**Phosphatidylserine decarboxylase proenzyme, mitochondrial (Pisd), Drosophila melanogaster**

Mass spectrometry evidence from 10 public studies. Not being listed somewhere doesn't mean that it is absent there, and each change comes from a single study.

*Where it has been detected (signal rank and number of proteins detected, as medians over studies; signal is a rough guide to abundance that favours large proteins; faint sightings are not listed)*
• whole body — no. 980 of 4300 (2 studies, 460 to 1500)
• flight muscle — no. 830 of 2200 (1 study)
• prepupa — no. 1600 of 6900 (1 study)
• head — no. 1500 of 5100 (2 studies, 1000 to 2000)
• larva — no. 1600 of 5100 (2 studies, 1300 to 1800)
• testis — no. 3100 of 5700 (1 study)

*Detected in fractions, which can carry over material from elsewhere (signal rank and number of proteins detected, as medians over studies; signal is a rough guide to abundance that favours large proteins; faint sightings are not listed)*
• L2-4 cells, soluble nuclear extract — no. 870 of 3800 (1 study)
• L2-4 cells, final pellet — no. 980 of 3300 (1 study)
• L2-4 cells, membranes — no. 1100 of 3900 (1 study)
• Kc167 cells, nucleus — no. 1100 of 3600 (1 study)

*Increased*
• fat body of third instar Drosophila melanogaster larvae; POLγ exonuclease-deficient mtDNA mutator vs tamas wild-type control: 1.8x (n=4)

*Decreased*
• indirect flight muscles of adult Drosophila melanogaster; salm knockdown vs wild type: 1.8x (n=2)

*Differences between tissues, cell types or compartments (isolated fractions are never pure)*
• Drosophila melanogaster; jump muscle vs flight muscle: 4.7x lower (n=2)